# Dissolved organic molecules in seawater during a 2020 California red tide

Seawater was collected off northern San Diego during a red tide in April and May 2020, a dense bloom of phytoplankton, mainly dinoflagellates, that discolours the water. Dissolved organic matter was concentrated by solid-phase extraction on a PPL resin and analysed by LC-MS/MS in positive and negative ion modes. Compounds were named by matching fragment spectra to reference libraries, so the list covers only a small, annotatable part of the dissolved pool.

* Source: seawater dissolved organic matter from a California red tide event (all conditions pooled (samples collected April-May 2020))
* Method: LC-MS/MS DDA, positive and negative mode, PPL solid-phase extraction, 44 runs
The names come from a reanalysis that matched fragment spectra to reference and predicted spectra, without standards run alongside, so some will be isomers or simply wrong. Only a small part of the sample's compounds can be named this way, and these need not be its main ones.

Dihydroactinidiolide: found in 28 of 44 runs; Lumichrome: found in 23 of 44 runs; Imazapyr: found in 20 of 44 runs; Asparaginyl-phenylalanine: found in 15 of 44 runs; Glycyl-phenylalanine: found in 15 of 44 runs; Kynurenine: found in 11 of 44 runs; Phe-Gln: found in 6 of 44 runs; Asp-Phe: found in 5 of 44 runs.

Several identifications are known breakdown products of algal pigments and vitamins, including dihydroactinidiolide from carotenoid degradation and lumichrome from the photodegradation of riboflavin. Short phenylalanine-containing dipeptides and kynurenine, a tryptophan catabolite, point to protein and amino acid turnover in the bloom. Imazapyr is a synthetic herbicide that most likely reached the coast in runoff, and like every name here it rests on a library spectral match.